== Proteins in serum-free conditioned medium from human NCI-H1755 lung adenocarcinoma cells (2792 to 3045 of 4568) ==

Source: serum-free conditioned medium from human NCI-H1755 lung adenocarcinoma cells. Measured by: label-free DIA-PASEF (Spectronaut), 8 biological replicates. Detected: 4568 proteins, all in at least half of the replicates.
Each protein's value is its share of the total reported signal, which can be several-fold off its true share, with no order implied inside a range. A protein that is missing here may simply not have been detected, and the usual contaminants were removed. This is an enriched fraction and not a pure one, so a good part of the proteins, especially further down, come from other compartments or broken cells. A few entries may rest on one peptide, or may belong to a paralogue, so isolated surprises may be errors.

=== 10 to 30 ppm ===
Gene	Name	Known location
AAR2	Protein AAR2 homolog	
ABLIM1	Actin-binding LIM protein 1	cytoplasm and cytoskeleton
ACAD9	Complex I assembly factor ACAD9, mitochondrial	mitochondrion
ACOT9	Acyl-coenzyme A thioesterase 9, mitochondrial	mitochondrion
ACP2	Lysosomal acid phosphatase	lysosome
ACSS2	Acetyl-coenzyme A synthetase, cytoplasmic	cytoplasm and cytosol
ACTR10	Actin-related protein 10	cytoplasm and cytoskeleton
ADAM15	Disintegrin and metalloproteinase domain-containing protein 15	endomembrane system and cell junction
ADAMTS12	A disintegrin and metalloproteinase with thrombospondin motifs 12	secreted and extracellular space
ADAMTS13	A disintegrin and metalloproteinase with thrombospondin motifs 13	secreted
ADAMTS15	A disintegrin and metalloproteinase with thrombospondin motifs 15	secreted and extracellular space
ADNP	Activity-dependent neuroprotector homeobox protein	nucleus and chromosome
AGO1	Protein argonaute-1	cytoplasm and p-body
AHCYL1	S-adenosylhomocysteine hydrolase-like protein 1	endoplasmic reticulum and cytoplasm
AK4	Adenylate kinase 4, mitochondrial	mitochondrion
AKAP12	A-kinase anchor protein 12	cytoplasm and cell cortex
ANPEP	Aminopeptidase N	cell membrane
AP1S2	AP-1 complex subunit sigma-2	Golgi and cytoplasmic vesicle membrane
APPL1	DCC-interacting protein 13-alpha	early endosome membrane and nucleus
ARFGAP1	ADP-ribosylation factor GTPase-activating protein 1	cytoplasm and Golgi
ARG1	Arginase-1	cytoplasm and cytoplasmic granule
ARID1A	AT-rich interactive domain-containing protein 1A	nucleus
ARL6IP1	ADP-ribosylation factor-like protein 6-interacting protein 1	endomembrane system and endoplasmic reticulum
ATG3	Ubiquitin-like-conjugating enzyme ATG3	cytoplasm
ATP5F1E/ATP5F1EP2	ATP synthase F(1) complex subunit epsilon, mitochondrial	mitochondrion
B3GNT2	N-acetyllactosaminide beta-1,3-N-acetylglucosaminyltransferase 2	Golgi
BCAS2	Pre-mRNA-splicing factor SPF27	nucleus and nucleolus
BICD2	Protein bicaudal D homolog 2	Golgi and cytoplasm
BOLA3	BolA-like protein 3	mitochondrion
BOP1	Ribosome biogenesis protein BOP1	nucleus and nucleolus
BRD4	Bromodomain-containing protein 4	nucleus and chromosome
BRD8	Bromodomain-containing protein 8	nucleus
C1orf52	UPF0690 protein C1orf52	
CACTIN	Splicing factor Cactin	nucleus and cytoplasm
CASP6	Caspase-6	cytoplasm and nucleus
CC2D1A	Coiled-coil and C2 domain-containing protein 1A	cytoplasm and nucleus
CC2D1B	Coiled-coil and C2 domain-containing protein 1B	nucleus
CCAR1	Cell division cycle and apoptosis regulator protein 1	cytoplasm and perinuclear region
CCDC148	Coiled-coil domain-containing protein 148	
CCN3	CCN family member 3	secreted and cytoplasm
CCNK	Cyclin-K	nucleus
CDCP1	CUB domain-containing protein 1	cell membrane and secreted
CDK5	Cyclin-dependent kinase 5	cytoplasm and nucleus
CDKN2AIPNL	CDKN2AIP N-terminal-like protein	
CHAC2	Glutathione-specific gamma-glutamylcyclotransferase 2	cytoplasm and cytosol
CHCHD4	Mitochondrial intermembrane space import and assembly protein 40	mitochondrion
CHM	Rab proteins geranylgeranyltransferase component A 1	cytoplasm and cytosol
CKAP2L	Cytoskeleton-associated protein 2-like	cytoplasm and cytoskeleton
CMBL	Carboxymethylenebutenolidase homolog	cytoplasm and cytosol
CNOT10	CCR4-NOT transcription complex subunit 10	cytoplasm and nucleus
CNOT9	CCR4-NOT transcription complex subunit 9	nucleus and cytoplasm
COG7	Conserved oligomeric Golgi complex subunit 7	Golgi
COMMD2	COMM domain-containing protein 2	cytoplasm
COMMD3	COMM domain-containing protein 3	cytoplasm and nucleus
CP	Ceruloplasmin	secreted
CPQ	Carboxypeptidase Q	endoplasmic reticulum and Golgi
CPSF2	Cleavage and polyadenylation specificity factor subunit 2	nucleus
CSTF2T	Cleavage stimulation factor subunit 2 tau variant	nucleus
CTSH	Pro-cathepsin H	lysosome
CUX1	Homeobox protein cut-like 1	nucleus
CWF19L1	CWF19-like protein 1	
CXorf49	Uncharacterized protein CXorf49	
DDI2	Protein DDI1 homolog 2	cytoplasm and cytosol
DDX23	Probable ATP-dependent RNA helicase DDX23	nucleus and chromosome
DHX30	ATP-dependent RNA helicase DHX30	cytoplasm and mitochondrion
DHX8	ATP-dependent RNA helicase DHX8	nucleus
DLGAP4	Disks large-associated protein 4	membrane
DNMBP	Dynamin-binding protein	cytoplasm and Golgi
DRG2	Developmentally-regulated GTP-binding protein 2	nucleus and cytoplasm
EHMT1	Histone-lysine N-methyltransferase EHMT1	nucleus and chromosome
EIF2B4	Translation initiation factor eIF2B subunit delta	cytoplasm and cytosol
ELMO2	Engulfment and cell motility protein 2	cytoplasm and cytosol
EPB41	Protein 4.1	cytoplasm and cytoskeleton
EPHB2	Ephrin type-B receptor 2	cell membrane and cell projection
EPN3	Epsin-3	cytoplasm and perinuclear region
ERF	ETS domain-containing transcription factor ERF	nucleus
ESF1	ESF1 homolog	nucleus and nucleolus
ESYT2	Extended synaptotagmin-2	cell membrane and endoplasmic reticulum
EYA3	Protein phosphatase EYA3	cytoplasm and nucleus
F11R	Junctional adhesion molecule A	cell junction and tight junction
FAHD2A	Oxaloacetate tautomerase FAHD2A, mitochondrial	mitochondrion
FAM120A	Constitutive coactivator of PPAR-gamma-like protein 1	cytoplasm and cell membrane
FECH	Ferrochelatase, mitochondrial	mitochondrion
FHIP2A	FHF complex subunit HOOK interacting protein 2A	
FLAD1	FAD synthase	mitochondrion and cytoplasm
FLOT2	Flotillin-2	cell membrane and membrane
FNTB	Protein farnesyltransferase subunit beta	
FTSJ3	pre-rRNA 2'-O-ribose RNA methyltransferase FTSJ3	nucleus and nucleolus
FXR1	RNA-binding protein FXR1	cytoplasm and cytoplasmic ribonucleoprotein granule
GABARAPL1	Gamma-aminobutyric acid receptor-associated protein-like 1	cytoplasmic vesicle and autophagosome
GALNT10	Polypeptide N-acetylgalactosaminyltransferase 10	Golgi
GAPVD1	GTPase-activating protein and VPS9 domain-containing protein 1	membrane and endosome
GAS6	Growth arrest-specific protein 6	secreted
GID8	Glucose-induced degradation protein 8 homolog	cytoplasm and nucleus
GINS1	DNA replication complex GINS protein PSF1	nucleus and chromosome
GLYR1	Cytokine-like nuclear factor N-PAC	nucleus and chromosome
GMPPA	Mannose-1-phosphate guanylyltransferase regulatory subunit alpha	cytoplasm
GTF2A1	Transcription initiation factor IIA subunit 1	nucleus
GTF2B	Transcription initiation factor IIB	nucleus and chromosome
GTF3C3	General transcription factor 3C polypeptide 3	nucleus
HBS1L	HBS1-like protein	cytoplasm
HK2	Hexokinase-2	mitochondrion and cytoplasm
HS1BP3	HCLS1-binding protein 3	
HSBP1	Heat shock factor-binding protein 1	nucleus
HSP90AA4P	Putative heat shock protein HSP 90-alpha A4	cytoplasm
HSPA14	Heat shock 70 kDa protein 14	cytoplasm and cytosol
IFI16	Gamma-interferon-inducible protein 16	nucleus and cytoplasm
IFI30	Gamma-interferon-inducible lysosomal thiol reductase	secreted and lysosome
IMUP	Immortalization up-regulated protein	nucleus
ISCA2	Iron-sulfur cluster assembly 2 homolog, mitochondrial	mitochondrion
ITSN1	Intersectin-1	endomembrane system and synapse
ITSN2	Intersectin-2	cytoplasm
KANK2	KN motif and ankyrin repeat domain-containing protein 2	cytoplasm and mitochondrion
KCTD5	BTB/POZ domain-containing protein KCTD5	cytoplasm and cytosol
KIN	DNA/RNA-binding protein KIN17	nucleus and cytoplasm
LAMB2	Laminin subunit beta-2	secreted and extracellular space
LAMTOR2	Ragulator complex protein LAMTOR2	late endosome membrane and lysosome
LANCL2	LanC-like protein 2	nucleus and cytoplasm
LARS2	Leucine--tRNA ligase, mitochondrial	mitochondrion
LAYN	Layilin	membrane
LDLR	Low-density lipoprotein receptor	cell membrane and membrane
LEMD3	Inner nuclear membrane protein Man1	nucleus
LSM14A	Protein LSM14 homolog A	cytoplasm and p-body
LUC7L3	Luc7-like protein 3	nucleus
M6PR	Cation-dependent mannose-6-phosphate receptor	lysosome
MAN1A1	Mannosyl-oligosaccharide 1,2-alpha-mannosidase IA	Golgi
MAN1B1	Endoplasmic reticulum mannosyl-oligosaccharide 1,2-alpha-mannosidase	endoplasmic reticulum
MAP1S	Microtubule-associated protein 1S	nucleus and cytoplasm
MAPK9	Mitogen-activated protein kinase 9	cytoplasm and nucleus
MCAT	Malonyl-CoA-acyl carrier protein transacylase, mitochondrial	mitochondrion
MED18	Mediator of RNA polymerase II transcription subunit 18	nucleus
METTL1	tRNA (guanine-N(7)-)-methyltransferase	nucleus
METTL26	Methyltransferase-like 26	
METTL3	N(6)-adenosine-methyltransferase catalytic subunit METTL3	nucleus and cytoplasm
METTL5	rRNA N(6)-adenosine-methyltransferase METTL5	nucleus and presynapse
MGAT2	Alpha-1,6-mannosyl-glycoprotein 2-beta-N-acetylglucosaminyltransferase	Golgi
MGAT5	Alpha-1,6-mannosylglycoprotein 6-beta-N-acetylglucosaminyltransferase A	Golgi and secreted
MICALL1	MICAL-like protein 1	recycling endosome membrane and late endosome membrane
MIER1	Mesoderm induction early response protein 1	nucleus and cytoplasm
MINK1	Misshapen-like kinase 1	cytoplasm and postsynaptic density
MOCOS	Molybdenum cofactor sulfurase	
MPZL1	Myelin protein zero-like protein 1	membrane
MTMR2	Phosphatidylinositol-3,5-bisphosphate 3-phosphatase MTMR2	cytoplasm and early endosome membrane
MYADM	Myeloid-associated differentiation marker	membrane
MYO18A	Unconventional myosin-XVIIIa	Golgi and cytoplasm
NAXD	ATP-dependent (S)-NAD(P)H-hydrate dehydratase	mitochondrion
NDUFS4	NADH dehydrogenase [ubiquinone] iron-sulfur protein 4, mitochondrial	mitochondrion
NEDD4	E3 ubiquitin-protein ligase NEDD4	cytoplasm and nucleus
NISCH	Nischarin	cell membrane and cytoplasm
NMD3	60S ribosomal export protein NMD3	cytoplasm and nucleus
NOL3	Nucleolar protein 3	nucleus and nucleolus
NOTCH2	Neurogenic locus notch homolog protein 2	cell membrane and nucleus
NPM3	Nucleoplasmin-3	nucleus and nucleolus
NPTN	Neuroplastin	cell membrane and postsynaptic density
NUBP1	Cytosolic Fe-S cluster assembly factor NUBP1	cytoplasm and nucleus
NUFIP2	FMR1-interacting protein NUFIP2	nucleus and cytoplasm
NUP155	Nuclear pore complex protein Nup155	nucleus and nuclear pore complex
OSBPL8	Oxysterol-binding protein-related protein 8	endoplasmic reticulum and nucleus
PCYT2	Ethanolamine-phosphate cytidylyltransferase	
PDHB	Pyruvate dehydrogenase E1 component subunit beta, mitochondrial	mitochondrion
PDRG1	p53 and DNA damage-regulated protein 1	cytoplasm
PDZD11	PDZ domain-containing protein 11	secreted and cytoplasm
PEF1	Peflin	cytoplasm and endoplasmic reticulum
PHIP	PH-interacting protein	nucleus
PIH1D1	PIH1 domain-containing protein 1	nucleus
PIK3IP1	Phosphoinositide-3-kinase-interacting protein 1	cell membrane
PLVAP	Plasmalemma vesicle-associated protein	cell membrane and membrane
PMVK	Phosphomevalonate kinase	cytoplasm and cytosol
PNN	Pinin	nucleus and cell junction
POLE4	DNA polymerase epsilon subunit 4	nucleus
POLR2B	DNA-directed RNA polymerase II subunit RPB2	nucleus
POMGNT1	Protein O-linked-mannose beta-1,2-N-acetylglucosaminyltransferase 1	Golgi
POMP	Proteasome maturation protein	cytoplasm and cytosol
PPL	Periplakin	cell junction and desmosome
PPP1R18	Phostensin	cytoplasm and cytoskeleton
PPP1R2	Protein phosphatase inhibitor 2	
PPP6R1	Serine/threonine-protein phosphatase 6 regulatory subunit 1	cytoplasm
PRG4	Proteoglycan 4	secreted
PRKRA	Interferon-inducible double-stranded RNA-dependent protein kinase activator A	cytoplasm and perinuclear region
PROS1	Vitamin K-dependent protein S	secreted
PRR14	Proline-rich protein 14	chromosome and nucleus
PSME4	Proteasome activator complex subunit 4	cytoplasm and cytosol
PTPN23	Tyrosine-protein phosphatase non-receptor type 23	nucleus and cytoplasm
PTS	6-pyruvoyl tetrahydrobiopterin synthase	
PXN	Paxillin	cytoplasm and cytoskeleton
PYCR3	Pyrroline-5-carboxylate reductase 3	cytoplasm
RAB27B	Ras-related protein Rab-27B	membrane and late endosome
RAB3GAP2	Rab3 GTPase-activating protein non-catalytic subunit	cytoplasm and endoplasmic reticulum
RAMAC	RNA guanine-N7 methyltransferase activating subunit	nucleus
RAVER1	Ribonucleoprotein PTB-binding 1	nucleus and cytoplasm
RBMS1	RNA-binding motif, single-stranded-interacting protein 1	nucleus
RNASEH2B	Ribonuclease H2 subunit B	nucleus
RNF181	E3 ubiquitin-protein ligase RNF181	
RNF20	E3 ubiquitin-protein ligase BRE1A	nucleus
RNF213	E3 ubiquitin-protein ligase RNF213	cytoplasm and cytosol
RNF7	RING-box protein 2	cytoplasm and nucleus
RNPS1	RNA-binding protein with serine-rich domain 1	nucleus and cytoplasm
RPL37A	Large ribosomal subunit protein eL43	cytoplasm
RRAGA	Ras-related GTP-binding protein A	cytoplasm and nucleus
RSRC1	Serine/Arginine-related protein 53	nucleus and cytoplasm
SAP30BP	SAP30-binding protein	nucleus
SEC24B	Protein transport protein Sec24B	cytoplasmic vesicle and copii-coated vesicle membrane
SEH1L	Nucleoporin SEH1	chromosome and centromere
SEPTIN8	Septin-8	cytoplasm and cytoskeleton
SF3B6	Splicing factor 3B subunit 6	nucleus
SH3GLB1	Endophilin-B1	cytoplasm and Golgi
SLC4A1AP	Kanadaptin	nucleus and cytoplasm
SPAG7	Sperm-associated antigen 7	nucleus
SPC24	Kinetochore protein Spc24	nucleus and chromosome
STK3	Serine/threonine-protein kinase 3	cytoplasm and nucleus
STX5	Syntaxin-5	endoplasmic reticulum and Golgi
SUDS3	Sin3 histone deacetylase corepressor complex component SDS3	nucleus
SYAP1	Synapse-associated protein 1	cytoplasm and perinuclear region
TAB1	TGF-beta-activated kinase 1 and MAP3K7-binding protein 1	cytoplasm and cytosol
TACC2	Transforming acidic coiled-coil-containing protein 2	cytoplasm and nucleus
TAOK3	Serine/threonine-protein kinase TAO3	cytoplasm and cell membrane
TBC1D10B	TBC1 domain family member 10B	cytoplasm and cell membrane
TBC1D24	TBC1 domain family member 24	cell membrane and cytoplasm
TERF2IP	Telomeric repeat-binding factor 2-interacting protein 1	nucleus and cytoplasm
TGOLN2	Trans-Golgi network integral membrane protein 2	cell membrane and Golgi
THOC1	THO complex subunit 1	nucleus and nucleoplasm
THSD4	Thrombospondin type-1 domain-containing protein 4	secreted and extracellular space
TIMM10	Mitochondrial import inner membrane translocase subunit Tim10	mitochondrion
TM9SF2	Transmembrane 9 superfamily member 2	endosome membrane and Golgi
TMUB1	Transmembrane and ubiquitin-like domain-containing protein 1	membrane and postsynaptic cell membrane
TNPO2	Transportin-2	cytoplasm and nucleus
TOM1L1	TOM1-like protein 1	Golgi and endosome membrane
TOMM70	Mitochondrial import receptor subunit TOM70	mitochondrion
TONSL	Tonsoku-like protein	nucleus and chromosome
TPBG	Trophoblast glycoprotein	cell membrane
TPRKB	EKC/KEOPS complex subunit TPRKB	cytoplasm and cytosol
TPST1	Protein-tyrosine sulfotransferase 1	Golgi
TRIM21	E3 ubiquitin-protein ligase TRIM21	cytoplasm and cytoplasmic vesicle
TRMT6	tRNA (adenine(58)-N(1))-methyltransferase non-catalytic subunit TRM6	nucleus
TSC22D4	TSC22 domain family protein 4	nucleus and cytoplasm
TTC9C	Tetratricopeptide repeat protein 9C	
TXLNA	Alpha-taxilin	
TYW5	tRNA wybutosine-synthesizing protein 5	
UBE2O	(E3-independent) E2 ubiquitin-conjugating enzyme	cytoplasm and nucleus
UBE3A	Ubiquitin-protein ligase E3A	cytoplasm and nucleus
UBE4B	Ubiquitin conjugation factor E4 B	cytoplasm and nucleus
UHRF1	E3 ubiquitin-protein ligase UHRF1	nucleus
UQCRC1	Cytochrome b-c1 complex subunit 1, mitochondrial	mitochondrion
UQCRH	Cytochrome b-c1 complex subunit 6, mitochondrial	mitochondrion
UXS1	UDP-glucuronic acid decarboxylase 1	Golgi
VCAM1	Vascular cell adhesion protein 1	cell membrane and secreted
VPS11	Vacuolar protein sorting-associated protein 11 homolog	endosome and late endosome membrane
VPS4A	Vacuolar protein sorting-associated protein 4A	late endosome membrane and midbody
WDFY1	WD repeat and FYVE domain-containing protein 1	early endosome
WDR70	WD repeat-containing protein 70	
XIAP	E3 ubiquitin-protein ligase XIAP	cytoplasm and nucleus
ZC3H11A	Zinc finger CCCH domain-containing protein 11A	nucleus
ZFP91	E3 ubiquitin-protein ligase ZFP91	nucleus
ZRANB2	Zinc finger Ran-binding domain-containing protein 2	nucleus